## Whole-cell proteome of human HEK293T cells expressing wild-type or phosphosite-mutant RBM20 (1 to 231 of 4167)

HEK293T cells were engineered to express RBM20, a cardiac splicing regulator, either as the wild type or with phosphorylation sites in its C-terminal disordered region changed to alanine or aspartate. SILAC-labelled lysates from uninduced and induced cells were mixed and digested directly as the input, before streptavidin enrichment of biotinylated proximity partners in a BioID experiment. This page reflects the general protein content of these cells with all conditions pooled.

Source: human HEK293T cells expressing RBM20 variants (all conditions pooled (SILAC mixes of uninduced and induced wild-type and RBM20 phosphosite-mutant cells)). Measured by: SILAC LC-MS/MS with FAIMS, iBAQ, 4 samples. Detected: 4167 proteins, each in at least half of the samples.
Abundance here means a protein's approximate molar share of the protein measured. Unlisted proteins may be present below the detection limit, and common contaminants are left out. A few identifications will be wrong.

Gene	Protein id	Description	Abundance (%)
H2AC20/H2AC18/H2AC1	Q16777	Histone H2A type 2-C	2.8
H2BC21/H2BC3/H2BC17/…	Q16778	Histone H2B type 2-E	2.8
H4C1	P62805	Histone H4	1.9
ENO1	P06733	Alpha-enolase	1.3
PPIA	P62937	Peptidyl-prolyl cis-trans isomerase A	1.1
ACTB	P60709	Actin, cytoplasmic 1	1.1
GAPDH	P04406	Glyceraldehyde-3-phosphate dehydrogenase	1.1
H3C15	Q71DI3	Histone H3.2	1.1
TUBB4B	P68371	Tubulin beta-4B chain	1.1
TUBA1B/TUBA4A	P68363	Tubulin alpha-1B chain	0.95
HSPA1B/HSPA1A	P0DMV9	Heat shock 70 kDa protein 1B	0.8
NPM1	P06748	Nucleophosmin	0.8
CKB	P12277	Creatine kinase B-type	0.78
RPLP1	P05386	Large ribosomal subunit protein P1	0.74
PFN1	P07737	Profilin-1	0.73
MIF	P14174	Macrophage migration inhibitory factor	0.71
EEF1A1/EEF1A1P5	P68104	Elongation factor 1-alpha 1	0.71
TPI1	P60174	Triosephosphate isomerase	0.63
HSP90AB1	P08238	Heat shock protein HSP 90-beta	0.59
UCHL1	P09936	Ubiquitin carboxyl-terminal hydrolase isozyme L1	0.52
PKM	P14618	Pyruvate kinase PKM	0.52
PRDX1	Q06830	Peroxiredoxin-1	0.52
RPS27A	P62979	Ubiquitin-ribosomal protein eS31 fusion protein	0.51
HSPA8	P11142	Heat shock cognate 71 kDa protein	0.48
HSPD1	P10809	60 kDa heat shock protein, mitochondrial	0.47
HNRNPA2B1	P22626	Heterogeneous nuclear ribonucleoproteins A2/B1	0.47
YWHAE	P62258	14-3-3 protein epsilon	0.47
RPLP2	P05387	Large ribosomal subunit protein P2	0.45
H1-4	P10412	Histone H1.4	0.45
PTBP1	P26599	Polypyrimidine tract-binding protein 1	0.43
CFL1	P23528	Cofilin-1	0.42
HNRNPA1/HNRNPA1L2/HNRNPA1L3	P09651	Heterogeneous nuclear ribonucleoprotein A1	0.41
EEF2	P13639	Elongation factor 2	0.41
RAN	P62826	GTP-binding nuclear protein Ran	0.39
CALM3/CALM2/CALM1	P0DP25	Calmodulin-3	0.38
FKBP1A	P62942	Peptidyl-prolyl cis-trans isomerase FKBP1A	0.38
RPS28	P62857	Small ribosomal subunit protein eS28	0.36
HMGB1/HMGB1P1	P09429	High mobility group protein B1	0.36
EIF5A/EIF5AL1	P63241	Eukaryotic translation initiation factor 5A-1	0.35
RPL22	P35268	Large ribosomal subunit protein eL22	0.34
LDHB	P07195	L-lactate dehydrogenase B chain	0.33
HSPE1	P61604	10 kDa heat shock protein, mitochondrial	0.32
RPL27	P61353	Large ribosomal subunit protein eL27	0.31
RPSA	P08865	Small ribosomal subunit protein uS2	0.31
H2BC14/H2BC15/H2BC9/…	Q99879	Histone H2B type 1-M	0.31
HNRNPK	P61978	Heterogeneous nuclear ribonucleoprotein K	0.3
NAP1L1	P55209	Nucleosome assembly protein 1-like 1	0.3
EIF4A1	P60842	Eukaryotic initiation factor 4A-I	0.3
HSP90AA1	P07900	Heat shock protein HSP 90-alpha	0.29
VIM	P08670	Vimentin	0.29
SOD1	P00441	Superoxide dismutase [Cu-Zn]	0.29
RPS18	P62269	Small ribosomal subunit protein uS13	0.28
GPI	P06744	Glucose-6-phosphate isomerase	0.28
ACTC1/ACTG2/ACTA2	P68032	Actin, alpha cardiac muscle 1	0.28
ATP5F1B	P06576	ATP synthase F(1) complex subunit beta, mitochondrial	0.27
RPS8	P62241	Small ribosomal subunit protein eS8	0.27
RPL7	P18124	Large ribosomal subunit protein uL30	0.27
GLO1	Q04760	Lactoylglutathione lyase	0.27
RPL4	P36578	Large ribosomal subunit protein uL4	0.27
TAGLN2	P37802	Transgelin-2	0.26
RPL39P5/RPL39	Q59GN2	Putative ribosomal protein eL39-like 5	0.25
RPL24	P83731	Large ribosomal subunit protein eL24	0.25
RPS15A	P62244	Small ribosomal subunit protein uS8	0.25
RPLP0/RPLP0P6	P05388	Large ribosomal subunit protein uL10	0.24
HNRNPC	B4DY08	Heterogeneous nuclear ribonucleoprotein C	0.24
NME2	P22392	Nucleoside diphosphate kinase B	0.24
SUMO2	P61956	Small ubiquitin-related modifier 2	0.24
RPL7A	P62424	Large ribosomal subunit protein eL8	0.24
RPS12	P25398	Small ribosomal subunit protein eS12	0.24
RPS14	P62263	Small ribosomal subunit protein uS11	0.24
NCL	P19338	Nucleolin	0.24
ALDOA	P04075	Fructose-bisphosphate aldolase A	0.24
TUBB	P07437	Tubulin beta chain	0.24
RPL23A	P62750	Large ribosomal subunit protein uL23	0.23
C1QBP	Q07021	Complement component 1 Q subcomponent-binding protein, mitochondrial	0.23
MDH2	P40926	Malate dehydrogenase, mitochondrial	0.23
RPL36	Q9Y3U8	Large ribosomal subunit protein eL36	0.23
RPL17	P18621	Large ribosomal subunit protein uL22	0.23
RPL38	P63173	Large ribosomal subunit protein eL38	0.23
RPL9	P32969	Large ribosomal subunit protein uL6	0.23
SRSF3	P84103	Serine/arginine-rich splicing factor 3	0.22
HNRNPD	Q14103	Heterogeneous nuclear ribonucleoprotein D0	0.22
PGK1	P00558	Phosphoglycerate kinase 1	0.22
YWHAZ	P63104	14-3-3 protein zeta/delta	0.22
PA2G4	Q9UQ80	Proliferation-associated protein 2G4	0.21
DDX39B	Q13838	Spliceosome RNA helicase DDX39B	0.21
HNRNPU	Q00839	Heterogeneous nuclear ribonucleoprotein U	0.21
RPS15	P62841	Small ribosomal subunit protein uS19	0.21
RPS19	P39019	Small ribosomal subunit protein eS19	0.21
TXN	P10599	Thioredoxin	0.21
BOLA2	Q9H3K6	BolA-like protein 2	0.2
PCNA	P12004	Proliferating cell nuclear antigen	0.2
SET/SETSIP	Q01105	Protein SET	0.2
PTGES3	Q15185	Prostaglandin E synthase 3	0.2
PEBP1	P30086	Phosphatidylethanolamine-binding protein 1	0.2
RPS13	P62277	Small ribosomal subunit protein uS15	0.19
RPL13	P26373	Large ribosomal subunit protein eL13	0.19
MYL6	P60660	Myosin light polypeptide 6	0.19
PGAM1	P18669	Phosphoglycerate mutase 1	0.19
RPL14	P50914	Large ribosomal subunit protein eL14	0.19
LDHA	P00338	L-lactate dehydrogenase A chain	0.19
RACK1	P63244	Small ribosomal subunit protein RACK1	0.18
FUS	P35637	RNA-binding protein FUS	0.18
PPIB	P23284	Peptidyl-prolyl cis-trans isomerase B	0.18
PRDX2	P32119	Peroxiredoxin-2	0.18
EEF1G	P26641	Elongation factor 1-gamma	0.18
RPS7	P62081	Small ribosomal subunit protein eS7	0.18
RPS3	P23396	Small ribosomal subunit protein uS3	0.18
PRDX6	P30041	Peroxiredoxin-6	0.18
RPL10A	P62906	Large ribosomal subunit protein uL1	0.18
HSD17B10	Q99714	3-hydroxyacyl-CoA dehydrogenase type-2	0.17
TBCA	O75347	Tubulin-specific chaperone A	0.17
ACTN4	O43707	Alpha-actinin-4	0.17
PARP1	P09874	Poly [ADP-ribose] polymerase 1	0.17
EEF1B2	P24534	Elongation factor 1-beta	0.17
NACA	Q13765	Nascent polypeptide-associated complex subunit alpha	0.17
RPL11	P62913	Large ribosomal subunit protein uL5	0.17
RPS5	P46782	Small ribosomal subunit protein uS7	0.17
ANP32A	P39687	Acidic leucine-rich nuclear phosphoprotein 32 family member A	0.17
RPS25	P62851	Small ribosomal subunit protein eS25	0.17
HSP90B1	P14625	Endoplasmin	0.17
PDIA6	Q15084	Protein disulfide-isomerase A6	0.17
RPS4X	P62701	Small ribosomal subunit protein eS4, X isoform	0.17
SUB1	P53999	Activated RNA polymerase II transcriptional coactivator p15	0.16
CCT8	P50990	T-complex protein 1 subunit theta	0.16
FAU	P62861	Ubiquitin-like FUBI-ribosomal protein eS30 fusion protein	0.16
RPL3	P39023	Large ribosomal subunit protein uL3	0.16
RPS16	P62249	Small ribosomal subunit protein uS9	0.16
RPS3A	P61247	Small ribosomal subunit protein eS1	0.16
RPL5	P46777	Large ribosomal subunit protein uL18	0.16
KPNB1	Q14974	Importin subunit beta-1	0.16
HINT1	P49773	Adenosine 5'-monophosphoramidase HINT1	0.16
HNRNPAB	Q99729	Heterogeneous nuclear ribonucleoprotein A/B	0.16
NONO	Q15233	Non-POU domain-containing octamer-binding protein	0.16
SLC25A6	P12236	ADP/ATP translocase 3	0.16
HSPA5	P11021	Endoplasmic reticulum chaperone BiP	0.16
PHGDH	O43175	D-3-phosphoglycerate dehydrogenase	0.15
PRDX3	P30048	Thioredoxin-dependent peroxide reductase, mitochondrial	0.15
PPA1	Q15181	Inorganic pyrophosphatase	0.15
RPL26	P61254	Large ribosomal subunit protein uL24	0.15
PARK7	Q99497	Parkinson disease protein 7	0.15
HNRNPL	P14866	Heterogeneous nuclear ribonucleoprotein L	0.15
TKT	P29401	Transketolase	0.15
HNRNPH1	P31943	Heterogeneous nuclear ribonucleoprotein H	0.15
PDCD5	O14737	Programmed cell death protein 5	0.15
RPS6	P62753	Small ribosomal subunit protein eS6	0.15
PDIA3	P30101	Protein disulfide-isomerase A3	0.15
HSPA9	P38646	Stress-70 protein, mitochondrial	0.15
HNRNPA0	Q13151	Heterogeneous nuclear ribonucleoprotein A0	0.15
APRT	P07741	Adenine phosphoribosyltransferase	0.15
RPL10	P27635	Large ribosomal subunit protein uL16	0.14
CCT2	P78371	T-complex protein 1 subunit beta	0.14
NEDD8	Q15843	Ubiquitin-like protein NEDD8	0.14
ATP5F1A	P25705	ATP synthase F(1) complex subunit alpha, mitochondrial	0.14
TUBB2B	Q9BVA1	Tubulin beta-2B chain	0.14
COX6B1	P14854	Cytochrome c oxidase subunit 6B1	0.14
SRP14	P37108	Signal recognition particle 14 kDa protein	0.14
HNRNPM	P52272	Heterogeneous nuclear ribonucleoprotein M	0.14
CBX3	Q13185	Chromobox protein homolog 3	0.14
PHB2	Q99623	Prohibitin-2	0.14
RPL27A	P46776	Large ribosomal subunit protein uL15	0.14
ATP5MF	P56134	ATP synthase F(0) complex subunit f, mitochondrial	0.14
VDAC1	P21796	Non-selective voltage-gated ion channel VDAC1	0.13
CCT7	Q99832	T-complex protein 1 subunit eta	0.13
GOT2	P00505	Aspartate aminotransferase, mitochondrial	0.13
RPS24	P62847	Small ribosomal subunit protein eS24	0.13
RPS9	P46781	Small ribosomal subunit protein uS4	0.13
RBBP7	Q16576	Histone-binding protein RBBP7	0.13
CS	O75390	Citrate synthase, mitochondrial	0.13
CSTB	P04080	Cystatin-B	0.13
DDT/DDTL	P30046	D-dopachrome decarboxylase	0.13
DBI	P07108	Acyl-CoA-binding protein	0.13
CCT5	P48643	T-complex protein 1 subunit epsilon	0.13
CCT3	P49368	T-complex protein 1 subunit gamma	0.13
RPS20	P60866	Small ribosomal subunit protein uS10	0.13
CUTA	O60888	Protein CutA	0.13
UBA1	P22314	Ubiquitin-like modifier-activating enzyme 1	0.13
HPRT1	P00492	Hypoxanthine-guanine phosphoribosyltransferase	0.13
RPL12	P30050	Large ribosomal subunit protein uL11	0.12
ARF1	P84077	ADP-ribosylation factor 1	0.12
HNRNPA3	P51991	Heterogeneous nuclear ribonucleoprotein A3	0.12
CSE1L	P55060	Exportin-2	0.12
RPL32	P62910	Large ribosomal subunit protein eL32	0.12
TCP1	P17987	T-complex protein 1 subunit alpha	0.12
PSMA5	P28066	Proteasome subunit alpha type-5	0.12
UBE2I	P63279	SUMO-conjugating enzyme UBC9	0.12
PABPC1	P11940	Polyadenylate-binding protein 1	0.12
YWHAB	P31946	14-3-3 protein beta/alpha	0.12
RPL35	P42766	Large ribosomal subunit protein uL29	0.12
CYCS	P99999	Cytochrome c	0.12
RANBP1	P43487	Ran-specific GTPase-activating protein	0.12
RPS21	P63220	Small ribosomal subunit protein eS21	0.12
KPNA2	P52292	Importin subunit alpha-1	0.12
VDAC2	P45880	Non-selective voltage-gated ion channel VDAC2	0.12
RPL30	P62888	Large ribosomal subunit protein eL30	0.12
RPS2	P15880	Small ribosomal subunit protein uS5	0.12
TPT1	P13693	Translationally-controlled tumor protein	0.11
MTPN	P58546	Myotrophin	0.11
RPL6	Q02878	Large ribosomal subunit protein eL6	0.11
S100A11	P31949	Protein S100-A11	0.11
RPL23	P62829	Large ribosomal subunit protein uL14	0.11
H3-7	Q5TEC6	Histone H3-7	0.11
ST13/ST13P5/ST13P4	P50502	Hsc70-interacting protein	0.11
PHB1	P35232	Prohibitin 1	0.11
H2AZ2/H2AZ1	Q71UI9	Histone H2A.V	0.11
LRRC59	Q96AG4	Leucine-rich repeat-containing protein 59	0.11
TRIM28	Q13263	Transcription intermediary factor 1-beta	0.11
CACYBP	Q9HB71	Calcyclin-binding protein	0.11
PAICS	P22234	Bifunctional phosphoribosylaminoimidazole carboxylase/phosphoribosylaminoimidazole succinocarboxamide synthetase	0.11
CANX	P27824	Calnexin	0.11
CALR	P27797	Calreticulin	0.11
RPL15	P61313	Large ribosomal subunit protein eL15	0.11
PGRMC1	O00264	Membrane-associated progesterone receptor component 1	0.11
RPS11	P62280	Small ribosomal subunit protein uS17	0.11
DDX5	P17844	Probable ATP-dependent RNA helicase DDX5	0.1
OAT	P04181	Ornithine aminotransferase, mitochondrial	0.1
RBM3	P98179	RNA-binding protein 3	0.1
XRCC6	P12956	X-ray repair cross-complementing protein 6	0.1
ARHGDIA	P52565	Rho GDP-dissociation inhibitor 1	0.1
RPS23	P62266	Small ribosomal subunit protein uS12	0.1
PCBP1	Q15365	Poly(rC)-binding protein 1	0.1
PCBP2	F8VZX2	Poly(rC) binding protein 2	0.1
DKFZp686J1372	Q5HYB6	Epididymis luminal protein 189	0.1
EEF1D	P29692	Elongation factor 1-delta	0.1
ELAVL1	Q15717	ELAV-like protein 1	0.1
RPL18	Q07020	Large ribosomal subunit protein eL18	0.098
CBX5	P45973	Chromobox protein homolog 5	0.098
CCT6A	P40227	T-complex protein 1 subunit zeta	0.098
ALYREF	Q86V81	THO complex subunit 4	0.097
SSBP1	Q04837	Single-stranded DNA-binding protein, mitochondrial	0.096
U2AF1	Q01081	Splicing factor U2AF 35 kDa subunit	0.096

Core histones, glycolytic enzymes such as enolase, GAPDH and triosephosphate isomerase, actin and tubulins, and chaperones of the HSP70 and HSP90 families lead the list, as expected for a whole-cell lysate. Neuronal-type proteins such as UCHL1 and brain-type creatine kinase rank high, in line with the known neuronal features of HEK293-derived cells.